# cadpsb Ca2+-dependent activator protein for secretion b in Danio rerio

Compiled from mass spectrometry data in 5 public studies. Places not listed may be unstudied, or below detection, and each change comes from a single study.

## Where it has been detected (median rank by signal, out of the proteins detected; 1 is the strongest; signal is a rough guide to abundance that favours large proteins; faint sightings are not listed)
• larva: no. 760 of 6000 (1 study)
• tectum and habenula: no. 470 of 720 (1 study)
• telencephalon: no. 490 of 700 (1 study)
• larval trunk: no. 2600 of 6800 (1 study)
• eye: no. 1900 of 2700 (1 study)
• embryo: no. 4500 of 7700 (1 study)